## Blood plasma proteome of healthy adult mares (Equus caballus)

Blood was drawn from the jugular vein of healthy adult mares into EDTA tubes, and the plasma was separated by centrifugation. These animals were the healthy comparison group in a study of chronic (persistent) endometritis, a long-lasting inflammation of the uterine lining that is a major cause of subfertility in mares. Proteins were digested with trypsin and measured by data-independent acquisition, matched against a horse protein library.

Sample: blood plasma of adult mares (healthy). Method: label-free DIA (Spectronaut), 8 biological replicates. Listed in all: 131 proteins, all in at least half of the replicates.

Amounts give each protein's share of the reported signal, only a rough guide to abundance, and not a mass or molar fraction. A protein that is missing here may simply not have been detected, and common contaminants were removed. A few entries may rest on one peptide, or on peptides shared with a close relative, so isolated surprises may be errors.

| id | protein id | protein | amount (%) |
| --- | --- | --- | --- |
| ALB | ENSECAP00000009171.3 | Albumin | 42 |
| ENSECAP00000066974.1 | ENSECAP00000066974.1 | Ig-like domain-containing protein | 13 |
| APOA1 | ENSECAP00000065176.1 | Apolipoprotein E | 7.4 |
| A2M | ENSECAP00000010822.2 | Alpha-2-macroglobulin | 5.3 |
| IGHC1 | ENSECAP00000005371.4 | Immunoglobulin gamma 1 heavy chain constant region | 4.5 |
| LOC100146633 | ENSECAP00000050671.1 | Beta-1 metal-binding globulin | 3.9 |
| ENSECAP00000063266.1 | ENSECAP00000063266.1 | Ig-like domain-containing protein | 2.3 |
| LOC100067869 | ENSECAP00000019071.3 | Haptoglobin | 1.8 |
| FGB | ENSECAP00000008406.2 | Fibrinogen beta chain | 1.6 |
| APOA2 | ENSECAP00000057429.1 | Apolipoprotein A-II | 1.6 |
| FGG | ENSECAP00000006553.2 | Fibrinogen gamma chain | 1.5 |
| FGA | ENSECAP00000038520.3 | Fibrinogen alpha chain | 1.1 |
| HPX | ENSECAP00000014242.1 | Hemopexin | 1 |
| LOC100050992 | ENSECAP00000073715.1 | Carboxylic ester hydrolase | 0.97 |
| ENSECAP00000012711.3 | ENSECAP00000012711.3 | Ig-like domain-containing protein | 0.86 |
| SPI2 | ENSECAP00000051048.2 | Alpha-1-antiproteinase 2-like | 0.82 |
| A1BG | ENSECAP00000013223.3 | Alpha-1B-glycoprotein | 0.73 |
| LOC100060505 | ENSECAP00000005652.4 | C3-beta-c | 0.72 |
| HRG | ENSECAP00000011089.3 | Histidine rich glycoprotein | 0.56 |
| SERPINC1 | ENSECAP00000012335.3 | Antithrombin-III | 0.53 |
| IGHA | ENSECAP00000007504.3 | Immunoglobulin heavy constant alpha | 0.45 |
| ENSECAP00000001296.3 | ENSECAP00000001296.3 | Ig-like domain-containing protein | 0.41 |
| GC | ENSECAP00000008681.3 | Gc-globulin | 0.41 |
| PLG | ENSECAP00000077031.1 | Plasminogen | 0.4 |
| APOH | ENSECAP00000019727.2 | Apolipoprotein H | 0.35 |
| CP | ENSECAP00000010483.4 | Ceruloplasmin | 0.31 |
| F2 | ENSECAP00000009701.3 | Prothrombin | 0.31 |
| FN1 | ENSECAP00000005228.2 | Fibronectin | 0.3 |
| AHSG | ENSECAP00000054154.2 | Alpha-2-HS-glycoprotein | 0.25 |
| Eqca-6 | ENSECAP00000033322.2 | MHC class I antigen | 0.24 |
| KNG1 | ENSECAP00000051902.1 | Bradykinin | 0.23 |
| ITIH2 | ENSECAP00000015909.2 | Inter-alpha-trypsin inhibitor heavy chain 2 | 0.2 |
| CLU | ENSECAP00000005450.2 | Clusterin | 0.18 |
| CFB | ENSECAP00000046402.2 | C3/C5 convertase | 0.18 |
| FETUB | ENSECAP00000003687.3 | Fetuin B | 0.17 |
| LOC100059239 | ENSECAP00000057696.1 | C4a anaphylatoxin | 0.17 |
| GSN | ENSECAP00000089753.1 | Actin-depolymerizing factor | 0.15 |
| APOA4 | ENSECAP00000046783.2 | Apolipoprotein E | 0.15 |
| JCHAIN | ENSECAP00000017509.2 | Joining chain of multimeric IgA and IgM | 0.14 |
| AMBP | ENSECAP00000006616.2 | Alpha-1-microglobulin | 0.14 |
| C4BPA | ENSECAP00000039267.1 | Complement component 4 binding protein alpha | 0.13 |
| ITIH4 | ENSECAP00000028135.2 | Inter-alpha-trypsin inhibitor heavy chain 4 | 0.12 |
| ENSECAP00000003590.2 | ENSECAP00000003590.2 | Ig-like domain-containing protein | 0.12 |
| ITIH1 | ENSECAP00000068083.1 | Inter-alpha-trypsin inhibitor heavy chain 1 | 0.12 |
| SERPINF2 | ENSECAP00000019322.3 | Serpin family F member 2 | 0.11 |
| APOC3 | ENSECAP00000039343.2 | Apolipoprotein C-III | 0.11 |
| GLNA1 | ENSECAP00000008056.3 | Globin A1 | 0.092 |
| LOC100051562 | ENSECAP00000065844.1 | Alpha-1-acid glycoprotein 2 | 0.086 |
| SERPING1 | ENSECAP00000008891.2 | Serpin family G member 1 | 0.078 |
| AGT | ENSECAP00000013428.4 | Angiotensin 1-10 | 0.074 |
| VTN | ENSECAP00000013752.4 | Vitronectin | 0.071 |
| LOC100061763 | ENSECAP00000010124.3 | Pregnancy zone protein | 0.068 |
| CFH | ENSECAP00000009660.3 | Complement factor H | 0.062 |
| AOC3 | ENSECAP00000006777.2 | Amine oxidase | 0.061 |
| ENSECAP00000039859.1 | ENSECAP00000039859.1 | Ig-like domain-containing protein | 0.057 |
| LOC100059994 | ENSECAP00000038359.3 | HLA class I histocompatibility antigen, B-15 alpha chain | 0.056 |
| LRG1 | ENSECAP00000041996.2 | Leucine rich alpha-2-glycoprotein 1 | 0.053 |
| PON1 | ENSECAP00000000234.4 | Paraoxonase | 0.051 |
| LOC100057920 | ENSECAP00000032631.3 | HLA class I histocompatibility antigen, Cw-12 alpha chain | 0.044 |
| APOE | ENSECAP00000006356.3 | Apolipoprotein E | 0.042 |
| CLEC3B | ENSECAP00000004386.4 | C-type lectin domain family 3 member B | 0.04 |
| ADIC | ENSECAP00000063655.1 | Complement C1q subcomponent subunit A | 0.039 |
| CPB2 | ENSECAP00000015013.2 | Carboxypeptidase B2 | 0.038 |
| IGL | ENSECAP00000055577.1 | Immmunoglobulin lambda light chain variable region | 0.038 |
| AZGP1 | ENSECAP00000044641.1 | Alpha-2-glycoprotein 1, zinc-binding | 0.034 |
| CFI | ENSECAP00000011837.3 | Complement factor I | 0.033 |
| C1QB | ENSECAP00000017316.1 | Adiponectin A | 0.032 |
| MGAM | ENSECAP00000008620.3 | Maltase-glucoamylase | 0.027 |
| C9 | ENSECAP00000006188.1 | Complement component C9 | 0.026 |
| SERPINA6 | ENSECAP00000012843.4 | Serpin family A member 6 | 0.026 |
| ADIPOQ | ENSECAP00000002024.3 | Adiponectin D | 0.026 |
| C7 | ENSECAP00000010424.3 | Complement C7 | 0.026 |
| C8A | ENSECAP00000017581.3 | Complement C8 alpha chain | 0.022 |
| SERPINA3 | ENSECAP00000011686.3 | Serpin family A member 3 | 0.022 |
| SERPIND1 | ENSECAP00000011734.1 | Serpin family D member 1 | 0.02 |
| ENSECAP00000017793.2 | ENSECAP00000017793.2 | Ig-like domain-containing protein | 0.02 |
| APOD | ENSECAP00000019509.2 | Apolipoprotein D | 0.018 |
| F12 | ENSECAP00000008812.3 | Coagulation factor XII | 0.018 |
| CD5L | ENSECAP00000021183.3 | CD5 molecule like | 0.017 |
| ENSECAP00000001197.3 | ENSECAP00000001197.3 | Ig-like domain-containing protein | 0.017 |
| GPX3 | ENSECAP00000051326.2 | Glutathione peroxidase | 0.017 |
| ECM1 | ENSECAP00000006842.4 | Extracellular matrix protein 1 | 0.015 |
| ADIB | ENSECAP00000017775.3 | Adiponectin B | 0.015 |
| HABP2 | ENSECAP00000048593.2 | Hyaluronan binding protein 2 | 0.015 |
| FBLN1 | ENSECAP00000016104.3 | Fibulin-1 | 0.015 |
| VNN1 | ENSECAP00000019700.3 | Vanin 1 | 0.015 |
| F10 | ENSECAP00000013180.4 | Coagulation factor X | 0.015 |
| IL1RAP | ENSECAP00000004036.3 | Interleukin 1 receptor accessory protein | 0.014 |
| AFM | ENSECAP00000019964.2 | Afamin | 0.013 |
| CD14 | ENSECAP00000031530.1 | Monocyte differentiation antigen CD14 | 0.013 |
| CPN2 | ENSECAP00000003294.1 | Carboxypeptidase N subunit 2 | 0.011 |
| MINPP1 | ENSECAP00000010748.3 | 2,3-bisphosphoglycerate 3-phosphatase | 0.011 |
| SERPINF1 | ENSECAP00000019875.1 | Serpin family F member 1 | 0.01 |
| CFD | ENSECAP00000037282.2 | Adipsin | 0.01 |
| ENSECAP00000038326.1 | ENSECAP00000038326.1 | Ig-like domain-containing protein | 0.0096 |
| C5 | ENSECAP00000016127.3 | Complement C5 | 0.009 |
| ENSECAP00000053012.2 | ENSECAP00000053012.2 | IGv domain-containing protein | 0.0086 |
| C1S | ENSECAP00000007898.3 | Complement C1s | 0.0085 |
| C2 | ENSECAP00000046412.3 | C3/C5 convertase | 0.0083 |
| C1R | ENSECAP00000019132.2 | Complement C1r | 0.0081 |
| SERPINA10 | ENSECAP00000010743.3 | Serpin family A member 10 | 0.0077 |
| C8B | ENSECAP00000037087.2 | Complement component 8 subunit beta | 0.0074 |
| LOC111773844 | ENSECAP00000013969.3 | Plasma retinol-binding protein | 0.0072 |
| LTF | ENSECAP00000019516.2 | Lactotransferrin | 0.0072 |
| PROC | ENSECAP00000014224.4 | Vitamin K-dependent protein C | 0.007 |
| F13A1 | ENSECAP00000006615.2 | Coagulation factor XIII A chain | 0.0058 |
| C8G | ENSECAP00000059206.1 | Complement C8 gamma chain | 0.0052 |
| F5 | ENSECAP00000005079.2 | Coagulation factor V | 0.005 |
| IGFBP3 | ENSECAP00000061026.1 | Insulin-like growth factor-binding protein 3 | 0.0049 |
| HBA2 | ENSECAP00000043334.2 | Hemoglobin, alpha 2 | 0.0047 |
| CFP | ENSECAP00000015357.2 | Complement factor properdin | 0.0045 |
| F13B | ENSECAP00000000180.4 | Coagulation factor XIII B chain | 0.0045 |
| ATRN | ENSECAP00000014582.3 | Attractin | 0.0043 |
| ENSECAP00000032609.1 | ENSECAP00000032609.1 | Ig-like domain-containing protein | 0.0041 |
| ENSECAP00000027989.1 | ENSECAP00000027989.1 | Ig-like domain-containing protein | 0.0034 |
| LCP1 | ENSECAP00000025473.1 | Lymphocyte cytosolic protein 1 | 0.0031 |
| EFEMP1 | ENSECAP00000008615.2 | EGF containing fibulin extracellular matrix protein 1 | 0.0031 |
| MBL2 | ENSECAP00000015873.4 | Mannose-binding protein C | 0.0023 |
| ENSECAP00000053404.2 | ENSECAP00000053404.2 | Ig-like domain-containing protein | 0.0018 |
| PKM | ENSECAP00000006544.3 | Pyruvate kinase | 0.00087 |
| VWF | ENSECAP00000009178.3 | von Willebrand factor | 0.00084 |
| PLTP | ENSECAP00000017519.3 | Phospholipid transfer protein | 0.00053 |
| C6 | ENSECAP00000019408.3 | Complement component C6 | 0.0005 |
| SERPINB10 | ENSECAP00000006599.1 | Serpin family B member 10 | 0.00032 |
| TUBB1 | ENSECAP00000022663.2 | Tubulin beta chain | 0.000042 |
| LOC100630489 | ENSECAP00000010335.3 | C-X-C motif chemokine | 0.000017 |
| S100A8 | ENSECAP00000008446.3 | Protein S100 | 0.00000038 |
| ENSECAP00000029643.1 | ENSECAP00000029643.1 | Ig-like domain-containing protein | 0.00000026 |
| WARS1 | ENSECAP00000027317.2 |  | 0.00000025 |
| CORO1A | ENSECAP00000022406.2 | Coronin | 0.00000021 |
| SERPINB1 | ENSECAP00000043372.1 | Leukocyte elastase inhibitor | 0.00000017 |

The most abundant proteins are the expected major plasma proteins: albumin, immunoglobulin chains, alpha-2-macroglobulin, apolipoproteins, haptoglobin and hemopexin. All three fibrinogen chains rank high because EDTA plasma keeps clotting factors that serum loses, and coagulation and complement proteins such as antithrombin-III, plasminogen, prothrombin and C3 follow. The row with the symbol APOA1 carries the name apolipoprotein E from the horse annotation, but its symbol and high rank fit apolipoprotein A-I.